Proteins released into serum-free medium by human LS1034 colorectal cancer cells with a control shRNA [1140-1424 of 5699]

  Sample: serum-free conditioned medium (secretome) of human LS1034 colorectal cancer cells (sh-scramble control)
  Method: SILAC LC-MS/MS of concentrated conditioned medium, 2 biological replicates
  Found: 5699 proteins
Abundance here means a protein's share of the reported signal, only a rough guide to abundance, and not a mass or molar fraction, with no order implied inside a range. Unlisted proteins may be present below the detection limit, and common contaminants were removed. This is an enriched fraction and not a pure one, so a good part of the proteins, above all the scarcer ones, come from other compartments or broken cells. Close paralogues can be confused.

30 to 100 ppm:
  Golgi resident protein GCP60 (ACBD3) | usual location: Golgi and mitochondrion
  Aconitate hydratase, mitochondrial (ACO2) | usual location: mitochondrion
  Alpha-centractin (ACTR1A) | usual location: cytoplasm and cytoskeleton
  Acylphosphatase-1 (ACYP1)
  Alpha-adducin (ADD1) | usual location: cytoplasm and cytoskeleton
  Activity-dependent neuroprotector homeobox protein (ADNP) | usual location: nucleus and chromosome
  AH receptor-interacting protein (AIP) | usual location: cytoplasm
  GTP:AMP phosphotransferase AK3, mitochondrial (AK3) | usual location: mitochondrion
  Adenylate kinase isoenzyme 6 (AK6) | usual location: cytoplasm and nucleus
  CD166 antigen (ALCAM) | usual location: cell membrane and cell projection
  Alpha-aminoadipic semialdehyde dehydrogenase (ALDH7A1) | usual location: cytoplasm and cytosol
  AP-1 complex subunit gamma-1 (AP1G1) | usual location: Golgi and cytoplasmic vesicle
  AP-1 complex subunit mu-1 (AP1M1) | usual location: Golgi and cytoplasmic vesicle
  AP-1 complex subunit mu-2 (AP1M2) | usual location: Golgi and cytoplasmic vesicle
  Amyloid-beta A4 precursor protein-binding family A member 1 (APBA1) | usual location: cytoplasm and perinuclear region
  Methylthioribulose-1-phosphate dehydratase (APIP) | usual location: cytoplasm
  Armadillo repeat-containing protein 10 (ARMC10) | usual location: endoplasmic reticulum and mitochondrion
  Ataxin-2-like protein (ATXN2L) | usual location: membrane and cytoplasm
  N-acetyllactosaminide beta-1,3-N-acetylglucosaminyltransferase 3 (B3GNT3) | usual location: Golgi
  BAR/IMD domain-containing adapter protein 2 (BAIAP2) | usual location: cytoplasm and membrane
  BAR/IMD domain-containing adapter protein 2-like 1 (BAIAP2L1) | usual location: cytoplasm and cytoskeleton
  B-cell receptor-associated protein 31 (BCAP31) | usual location: endoplasmic reticulum
  Bcl-2-like protein 13 (BCL2L13) | usual location: mitochondrion and nucleus
  eIF5-mimic protein 1 (BZW2) | usual location: cytoplasm
  UPF0696 protein C11orf68 (C11orf68)
  Complement component 1 Q subcomponent-binding protein, mitochondrial (C1QBP) | usual location: mitochondrion and nucleus
  Calmodulin-like protein 4 (CALML4) | usual location: cell projection and microvillus
  Calmodulin-regulated spectrin-associated protein 1 (CAMSAP1) | usual location: cytoplasm and cytoskeleton
  Coiled-coil domain-containing protein 87 (CCDC87)
  C-C motif chemokine 24 (CCL24) | usual location: secreted
  Hsp90 co-chaperone Cdc37 (CDC37) | usual location: cytoplasm
  Cyclin-dependent kinase 4 (CDK4) | usual location: cytoplasm and nucleus
  Cyclin-dependent kinase inhibitor 1B (CDKN1B) | usual location: nucleus and cytoplasm
  Bile salt-activated lipase (CEL) | usual location: secreted
  Chromodomain-helicase-DNA-binding protein 4 (CHD4) | usual location: nucleus and cytoplasm
  Clathrin light chain A (CLTA) | usual location: cytoplasmic vesicle membrane and membrane
  Calponin-2 (CNN2)
  Protein canopy homolog 2 (CNPY2) | usual location: endoplasmic reticulum
  Collagen alpha-1(I) chain (COL1A1) | usual location: secreted and extracellular space
  Collagen alpha-1(V) chain (COL5A1) | usual location: secreted and extracellular space
  Catechol O-methyltransferase (COMT) | usual location: cytoplasm and cell membrane
  COP9 signalosome complex subunit 3 (COPS3) | usual location: cytoplasm and nucleus
  COP9 signalosome complex subunit 6 (COPS6) | usual location: nucleus and cytoplasm
  Cytochrome c oxidase subunit 6B1 (COX6B1) | usual location: mitochondrion
  Cleavage stimulation factor subunit 2 (CSTF2) | usual location: nucleus
  Cleavage stimulation factor subunit 3 (CSTF3) | usual location: nucleus
  Cullin-1 (CUL1)
  NADH-cytochrome b5 reductase 2 (CYB5R2)
  DCN1-like protein 1 (DCUN1D1) | usual location: nucleus and cytoplasm
  Deoxyribose-phosphate aldolase (DERA) | usual location: cytoplasm and cytoplasmic granule
  Diablo IAP-binding mitochondrial protein (DIABLO) | usual location: mitochondrion and cytoplasm
  Dipeptidyl peptidase 4 (DPP4) | usual location: secreted and cell membrane
  D-aminoacyl-tRNA deacylase 1 (DTD1) | usual location: nucleus and cytoplasm
  Cytoplasmic dynein 1 intermediate chain 2 (DYNC1I2) | usual location: cytoplasm and cytoskeleton
  Delta(3,5)-Delta(2,4)-dienoyl-CoA isomerase, mitochondrial (ECH1) | usual location: mitochondrion and peroxisome
  Enoyl-CoA delta isomerase 1, mitochondrial (ECI1) | usual location: mitochondrion
  Eukaryotic translation initiation factor 3 subunit D (EIF3D) | usual location: cytoplasm
  Eukaryotic translation initiation factor 3 subunit G (EIF3G) | usual location: cytoplasm and nucleus
  Eukaryotic initiation factor 4A-II (EIF4A2)
  Eukaryotic translation initiation factor 4E-binding protein 1 (EIF4EBP1) | usual location: cytoplasm and nucleus
  Eukaryotic translation initiation factor 4 gamma 2 (EIF4G2)
  EARP and GARP complex-interacting protein 1 (EIPR1) | usual location: Golgi
  Epidermal growth factor receptor kinase substrate 8-like protein 1 (EPS8L1) | usual location: cytoplasm
  Epidermal growth factor receptor kinase substrate 8-like protein 2 (EPS8L2) | usual location: cytoplasm and cell projection
  Endoplasmic reticulum aminopeptidase 1 (ERAP1) | usual location: endoplasmic reticulum
  Endoplasmic reticulum resident protein 44 (ERP44) | usual location: endoplasmic reticulum
  Exosome complex component RRP4 (EXOSC2) | usual location: cytoplasm and nucleus
  Exosome complex component RRP42 (EXOSC7) | usual location: nucleus and nucleolus
  Exostosin-1 (EXT1) | usual location: Golgi and endoplasmic reticulum
  F1MLW7
  F1N0R5
  Oxaloacetate tautomerase FAHD2A, mitochondrial (FAHD2A) | usual location: mitochondrion
  Constitutive coactivator of PPAR-gamma-like protein 1 (FAM120A) | usual location: cytoplasm and cell membrane
  Glycosaminoglycan xylosylkinase (FAM20B) | usual location: Golgi
  Protein FAM234A (FAM234A) | usual location: membrane
  Phenylalanine--tRNA ligase beta subunit (FARSB) | usual location: cytoplasm
  Fructose-1,6-bisphosphatase 1 (FBP1)
  Furin (FURIN) | usual location: Golgi and cell membrane
  G3N0V0
  N-acetylgalactosamine kinase (GALK2)
  Polypeptide N-acetylgalactosaminyltransferase 1 (GALNT1) | usual location: Golgi and secreted
  Polypeptide N-acetylgalactosaminyltransferase 5 (GALNT5) | usual location: Golgi
  N-acetylgalactosaminyltransferase 7 (GALNT7) | usual location: Golgi
  Neutral alpha-glucosidase AB (GANAB) | usual location: endoplasmic reticulum and Golgi
  Glutamate--cysteine ligase regulatory subunit (GCLM)
  Glutathione hydrolase 1 proenzyme (GGT1/GGT3P/GGT2P) | usual location: cell membrane
  Glucose-induced degradation protein 8 homolog (GID8) | usual location: cytoplasm and nucleus
  DNA replication complex GINS protein PSF3 (GINS3) | usual location: nucleus and chromosome
  GDP-mannose 4,6 dehydratase (GMDS)
  Glia maturation factor beta (GMFB/GMFG)
  Golgin subfamily A member 4 (GOLGA4) | usual location: cytoplasm and Golgi
  Golgin subfamily B member 1 (GOLGB1) | usual location: Golgi
  Retinoic acid-induced protein 3 (GPRC5A) | usual location: cell membrane and cytoplasmic vesicle membrane
  COP9 signalosome complex subunit 1 (GPS1) | usual location: cytoplasm and nucleus
  Glyoxylate reductase/hydroxypyruvate reductase (GRHPR)
  GRIP1-associated protein 1 (GRIPAP1) | usual location: early endosome membrane and recycling endosome membrane
  GrpE protein homolog 1, mitochondrial (GRPEL1) | usual location: mitochondrion
  Gasdermin-A (GSDMA) | usual location: cytoplasm and perinuclear region
  Very-long-chain (3R)-3-hydroxyacyl-CoA dehydratase 3 (HACD3) | usual location: endoplasmic reticulum
  Histidine ammonia-lyase (HAL)
  Histone deacetylase 2 (HDAC2) | usual location: nucleus and cytoplasm
  Guanosine-3',5'-bis(diphosphate) 3'-pyrophosphohydrolase MESH1 (HDDC3)
  Hephaestin (HEPH) | usual location: basolateral cell membrane
  Protein Hikeshi (HIKESHI) | usual location: cytoplasm and cytosol
  Hexokinase-1 (HK1) | usual location: mitochondrion and cytoplasm
  HCLS1-binding protein 3 (HS1BP3)
  Heat shock factor-binding protein 1 (HSBP1) | usual location: nucleus
  Intercellular adhesion molecule 1 (ICAM1) | usual location: membrane
  Inositol polyphosphate 1-phosphatase (INPP1)
  Importin-9 (IPO9) | usual location: cytoplasm and nucleus
  IST1 homolog (IST1) | usual location: cytoplasmic vesicle and cytoplasm
  Integrin beta-1 (ITGB1) | usual location: cell membrane and cell projection
  KH domain-containing, RNA-binding, signal transduction-associated protein 1 (KHDRBS1) | usual location: nucleus and cytoplasm
  Kinesin-like protein KIF23 (KIF23) | usual location: nucleus and cytoplasm
  KIF-binding protein (KIFBP) | usual location: cytoplasm and cytoskeleton
  Importin subunit alpha-1 (KPNA2) | usual location: cytoplasm and nucleus
  Importin subunit alpha-3 (KPNA4) | usual location: cytoplasm and nucleus
  Lysosome-associated membrane glycoprotein 2 (LAMP2) | usual location: lysosome and endosome membrane
  Glutathione S-transferase LANCL1 (LANCL1) | usual location: cytoplasm and cell membrane
  La-related protein 7 (LARP7) | usual location: nucleus and nucleoplasm
  Protein LEKR1 (LEKR1)
  Galectin-7 (LGALS7) | usual location: cytoplasm and nucleus
  Galectin-related protein (LGALSL)
  Leukemia inhibitory factor (LIF) | usual location: secreted
  LIM domain and actin-binding protein 1 (LIMA1) | usual location: cytoplasm and cell junction
  Lysosomal acid lipase/cholesteryl ester hydrolase (LIPA) | usual location: lysosome
  Low-density lipoprotein receptor-related protein 6 (LRP6) | usual location: cell membrane and endoplasmic reticulum
  U6 snRNA-associated Sm-like protein LSm4 (LSM4) | usual location: nucleus
  Alpha-mannosidase 2C1 (MAN2C1) | usual location: cytoplasm
  Microtubule-associated protein 1 light chain 3 beta (MAP1LC3B/MAP1LC3B2) | usual location: cytoplasmic vesicle and autophagosome membrane
  Mitogen-activated protein kinase 1 (MAPK1) | usual location: cytoplasm and cytoskeleton
  Mitogen-activated protein kinase 14 (MAPK14) | usual location: cytoplasm and nucleus
  Microtubule-associated protein RP/EB family member 3 (MAPRE3) | usual location: cytoplasm and cytoskeleton
  DNA replication licensing factor MCM2 (MCM2) | usual location: nucleus and chromosome
  DNA replication licensing factor MCM4 (MCM4) | usual location: nucleus and chromosome
  Malignant T-cell-amplified sequence 1 (MCTS1/MCTS2) | usual location: cytoplasm
  7SK snRNA methylphosphate capping enzyme (MEPCE) | usual location: nucleus
  Methionine aminopeptidase 1 (METAP1) | usual location: cytoplasm
  Lactadherin (MFGE8) | usual location: membrane and secreted
  MHC class I polypeptide-related sequence A (MICA) | usual location: cell membrane and cytoplasm
  Mesoderm induction early response protein 1 (MIER1) | usual location: nucleus and cytoplasm
  Mitotic interactor and substrate of PLK1 (MISP) | usual location: cell junction and focal adhesion
  Matrix metalloproteinase-15 (MMP15) | usual location: membrane
  Methylthioribose-1-phosphate isomerase (MRI1) | usual location: nucleus and cytoplasm
  mRNA turnover protein 4 homolog (MRTO4) | usual location: nucleus and nucleolus
  Metastasis-associated protein MTA2 (MTA2) | usual location: nucleus
  Protein LYRIC (MTDH) | usual location: endoplasmic reticulum and nucleus
  Diphosphomevalonate decarboxylase (MVD) | usual location: cytoplasm
  c-Myc-binding protein (MYCBP) | usual location: cytoplasm and nucleus
  N-alpha-acetyltransferase 20 (NAA20) | usual location: cytoplasm and nucleus
  Nascent polypeptide-associated complex subunit alpha (NACA) | usual location: cytoplasm and nucleus
  N-acetyl-D-glucosamine kinase (NAGK)
  Neuron navigator 1 (NAV1) | usual location: cytoplasm and cytoskeleton
  Nectin-4 (NECTIN4) | usual location: cell membrane and cell junction
  NHL repeat-containing protein 2 (NHLRC2) | usual location: cytoplasm and cytosol
  Nipped-B-like protein (NIPBL) | usual location: nucleus and chromosome
  Deaminated glutathione amidase (NIT1) | usual location: mitochondrion and cytoplasm
  5'(3')-deoxyribonucleotidase, cytosolic type (NT5C) | usual location: cytoplasm
  Nucleobindin-2 (NUCB2) | usual location: Golgi and membrane
  NudC domain-containing protein 1 (NUDCD1) | usual location: cytoplasm and nucleus
  Nuclear pore complex protein Nup50 (NUP50) | usual location: nucleus and nuclear pore complex
  Opioid growth factor receptor (OGFR) | usual location: cytoplasm and nucleus
  Oxysterol-binding protein 1 (OSBP) | usual location: cytoplasm and cytosol
  Polyadenylate-binding protein 4 (PABPC4) | usual location: cytoplasm
  Serine/threonine-protein kinase PAK 2 (PAK2) | usual location: cytoplasm and nucleus
  Procollagen C-endopeptidase enhancer 2 (PCOLCE2) | usual location: secreted
  Protein disulfide-isomerase A6 (PDIA6) | usual location: endoplasmic reticulum and cell membrane
  Na(+)/H(+) exchange regulatory cofactor NHE-RF3 (PDZK1) | usual location: membrane and cell membrane
  ATP-dependent 6-phosphofructokinase, platelet type (PFKP) | usual location: cytoplasm
  PITH domain-containing protein 1 (PITHD1) | usual location: cytoplasm
  Phosphatidylinositol transfer protein alpha isoform (PITPNA) | usual location: cytoplasm and nucleus
  Phosphatidylinositol transfer protein beta isoform (PITPNB) | usual location: Golgi and endoplasmic reticulum
  Plakophilin-2 (PKP2) | usual location: nucleus and cell junction
  Plexin domain-containing protein 2 (PLXDC2) | usual location: membrane
  Podocalyxin-like protein 2 (PODXL2) | usual location: membrane
  Peptidyl-prolyl cis-trans isomerase H (PPIH) | usual location: nucleus and cytoplasm
  Protein phosphatase inhibitor 2 (PPP1R2/PPP1R2B)
  Serine/threonine-protein phosphatase 4 catalytic subunit (PPP4C) | usual location: cytoplasm and nucleus
  Serine/threonine-protein phosphatase 6 catalytic subunit (PPP6C) | usual location: mitochondrion and cytoplasm
  Protein arginine N-methyltransferase 5 (PRMT5) | usual location: cytoplasm and nucleus
  Protein PRRC2C (PRRC2C) | usual location: cytoplasm and stress granule
  PC4 and SFRS1-interacting protein (PSIP1) | usual location: nucleus
  26S proteasome regulatory subunit 6B (PSMC4) | usual location: cytoplasm and nucleus
  26S proteasome regulatory subunit 8 (PSMC5) | usual location: cytoplasm and nucleus
  26S proteasome non-ATPase regulatory subunit 10 (PSMD10) | usual location: cytoplasm and nucleus
  26S proteasome non-ATPase regulatory subunit 12 (PSMD12)
  26S proteasome non-ATPase regulatory subunit 5 (PSMD5)
  26S proteasome non-ATPase regulatory subunit 7 (PSMD7)
  26S proteasome non-ATPase regulatory subunit 9 (PSMD9)
  Proteasome assembly chaperone 3 (PSMG3)
  Paraspeckle component 1 (PSPC1) | usual location: nucleus and nucleolus
  N-acetyltaurine hydrolase (PTER) | usual location: cytoplasm and cytosol
  Inactive tyrosine-protein kinase 7 (PTK7) | usual location: membrane and cell junction
  Tyrosine-protein phosphatase non-receptor type 11 (PTPN11) | usual location: cytoplasm and nucleus
  Receptor-type tyrosine-protein phosphatase delta (PTPRD) | usual location: membrane
  Receptor-type tyrosine-protein phosphatase eta (PTPRJ) | usual location: cell membrane and cell projection
  Periodic tryptophan protein 1 homolog (PWP1) | usual location: nucleus and nucleolus
  Apoptosis-associated speck-like protein containing a CARD (PYCARD) | usual location: cytoplasm and inflammasome
  Glycogen phosphorylase, liver form (PYGL) | usual location: cytoplasm and cytosol
  Glutaminyl-peptide cyclotransferase (QPCT) | usual location: secreted
  Rab GTPase-binding effector protein 2 (RABEP2) | usual location: cytoplasm and early endosome
  Geranylgeranyl transferase type-2 subunit alpha (RABGGTA)
  Ras-related protein Rap-1b (RAP1B/RAP1BL) | usual location: cell membrane and cytoplasm
  RNA-binding protein 10 (RBM10) | usual location: nucleus
  Oligoribonuclease, mitochondrial (REXO2) | usual location: mitochondrion and cytoplasm
  Transforming protein RhoA (RHOA) | usual location: cell membrane and cytoplasm
  Ribonuclease pancreatic (RNASE1) | usual location: secreted
  Large ribosomal subunit protein uL5 (RPL11) | usual location: nucleus and nucleolus
  Regulation of nuclear pre-mRNA domain-containing protein 1B (RPRD1B) | usual location: nucleus
  Small ribosomal subunit protein eS10 (RPS10-NUDT3)
  Small ribosomal subunit protein eS19 (RPS19) | usual location: cytoplasm and nucleus
  Small ribosomal subunit protein uS10 (RPS20) | usual location: cytoplasm
  Small ribosomal subunit protein eS25 (RPS25) | usual location: cytoplasm
  Ribonucleoside-diphosphate reductase subunit M2 (RRM2) | usual location: cytoplasm and nucleus
  Ras suppressor protein 1 (RSU1)
  Reticulon-4 (RTN4) | usual location: endoplasmic reticulum and cell membrane
  RNA transcription, translation and transport factor protein (RTRAF) | usual location: nucleus and cytoplasm
  Protein S100-A8 (S100A8) | usual location: secreted and cytoplasm
  Phosphatidylinositol-3-phosphatase SAC1 (SACM1L) | usual location: endoplasmic reticulum and Golgi
  SAP domain-containing ribonucleoprotein (SARNP) | usual location: nucleus
  Serine--tRNA ligase, cytoplasmic (SARS1) | usual location: cytoplasm and nucleus
  Somatomedin-B and thrombospondin type-1 domain-containing protein (SBSPON) | usual location: secreted and extracellular space
  Protein transport protein Sec16A (SEC16A) | usual location: endoplasmic reticulum and Golgi
  Semaphorin-3B (SEMA3B) | usual location: secreted and endoplasmic reticulum
  Semaphorin-4G (SEMA4G) | usual location: cell membrane
  Septin-8 (SEPTIN8) | usual location: cytoplasm and cytoskeleton
  Serpin H1 (SERPINH1) | usual location: endoplasmic reticulum
  Splicing factor 1 (SF1) | usual location: nucleus
  Splicing factor 3A subunit 3 (SF3A3) | usual location: nucleus
  Shootin-1 (SHTN1) | usual location: perikaryon and cell projection
  Tyrosine-protein phosphatase non-receptor type substrate 1 (SIRPA/SIRPB1) | usual location: membrane
  Superkiller complex protein 8 (SKIC8) | usual location: nucleus and cytoplasm
  Solute carrier family 38 member 10 (SLC38A10) | usual location: membrane
  SAFB-like transcription modulator (SLTM) | usual location: nucleus
  Small acidic protein (SMAP)
  Stromal membrane-associated protein 1 (SMAP1) | usual location: cell membrane
  Acid sphingomyelinase-like phosphodiesterase 3b (SMPDL3B) | usual location: secreted and cell membrane
  U1 small nuclear ribonucleoprotein 70 kDa (SNRNP70) | usual location: nucleus and nucleoplasm
  Small nuclear ribonucleoprotein F (SNRPF) | usual location: cytoplasm and cytosol
  Sorting nexin-5 (SNX5) | usual location: endosome and early endosome
  Extracellular superoxide dismutase [Cu-Zn] (SOD3) | usual location: secreted and extracellular space
  C-Jun-amino-terminal kinase-interacting protein 4 (SPAG9) | usual location: cytoplasm and perinuclear region
  Sepiapterin reductase (SPR) | usual location: cytoplasm
  Serine/arginine-rich splicing factor 3 (SRSF3) | usual location: nucleus and cytoplasm
  Serine/threonine-protein kinase 24 (STK24) | usual location: cytoplasm and nucleus
  Striatin-3 (STRN3) | usual location: cytoplasm and membrane
  Syntaxin-12 (STX12) | usual location: endosome membrane and Golgi
  Syntaxin-8 (STX8) | usual location: membrane
  Inactive C-alpha-formylglycine-generating enzyme 2 (SUMF2) | usual location: endoplasmic reticulum
  Synapse-associated protein 1 (SYAP1) | usual location: cytoplasm and perinuclear region
  TAR DNA-binding protein 43 (TARDBP) | usual location: nucleus and cytoplasm
  Transcobalamin-2 (TCN2) | usual location: secreted
  Telomeric repeat-binding factor 2-interacting protein 1 (TERF2IP) | usual location: nucleus and cytoplasm
  Trefoil factor 2 (TFF2) | usual location: secreted
  Trefoil factor 3 (TFF3) | usual location: secreted and extracellular space
  Tumor necrosis factor receptor superfamily member 10B (TNFRSF10B) | usual location: membrane
  Tumor necrosis factor ligand superfamily member 15 (TNFSF15) | usual location: membrane and secreted
  Transportin-3 (TNPO3) | usual location: nucleus and cytoplasm
  Tumor protein D52 (TPD52)
  Trem-like transcript 2 protein (TREML2) | usual location: cell membrane
  E3 ubiquitin/ISG15 ligase TRIM25 (TRIM25) | usual location: cytoplasm and stress granule
  Transient receptor potential cation channel subfamily M member 3 (TRPM3) | usual location: cell membrane
  Tetraspanin-1 (TSPAN1) | usual location: cell membrane and lysosome
  Tetraspanin-8 (TSPAN8) | usual location: cell membrane
  Thiosulfate:glutathione sulfurtransferase (TSTD1) | usual location: cytoplasm and perinuclear region
  Alpha-taxilin (TXLNA)
  NEDD8-activating enzyme E1 catalytic subunit (UBA3)
  Ubiquitin-conjugating enzyme E2 T (UBE2T) | usual location: nucleus
  Ubiquitin-conjugating enzyme E2 variant 2 (UBE2V2)
  Ubiquitin domain-containing protein UBFD1 (UBFD1)
  UDP-glucose 6-dehydrogenase (UGDH)
  E3 ubiquitin-protein ligase UHRF1 (UHRF1) | usual location: nucleus
  Ubiquitin-related modifier 1 (URM1) | usual location: cytoplasm
  Vascular endothelial growth factor A, long form (VEGFA) | usual location: cytoplasm and nucleus
  Vacuolar protein sorting-associated protein VTA1 homolog (VTA1) | usual location: cytoplasm and endosome membrane
  Vesicle transport through interaction with t-SNAREs homolog 1B (VTI1B) | usual location: early endosome membrane and late endosome membrane
  tRNA (guanine-N(7)-)-methyltransferase non-catalytic subunit WDR4 (WDR4) | usual location: nucleus and chromosome
  WD repeat-containing protein 43 (WDR43) | usual location: nucleus and nucleolus
  WD repeat domain phosphoinositide-interacting protein 3 (WDR45B) | usual location: preautophagosomal structure and lysosome
  Methylosome protein WDR77 (WDR77) | usual location: nucleus and cytoplasm
  WD repeat-containing protein 89 (WDR89)
  Serine/threonine-protein kinase WNK1 (WNK1) | usual location: cytoplasm and nucleus
  DNA repair protein XRCC1 (XRCC1) | usual location: nucleus and chromosome
  Xylosyltransferase 2 (XYLT2) | usual location: Golgi and secreted
  DBIRD complex subunit ZNF326 (ZNF326) | usual location: nucleus